Title: At1g22630 (At1g22630/F12K8_2) in Arabidopsis thaliana

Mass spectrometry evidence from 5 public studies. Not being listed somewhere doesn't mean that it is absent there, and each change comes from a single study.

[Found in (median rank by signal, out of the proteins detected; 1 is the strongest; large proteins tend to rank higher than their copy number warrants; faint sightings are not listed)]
  rosette | rank 1200 of 4600 (2 studies, 200 to 2300)
  whole plant | rank 3000 of 10000 (1 study)
  seedling | rank 4400 of 6800 (1 study)

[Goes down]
  leaves of 28-day-old Arabidopsis thaliana plants; pNHP1 line vs wild type: 1.7x (n=3)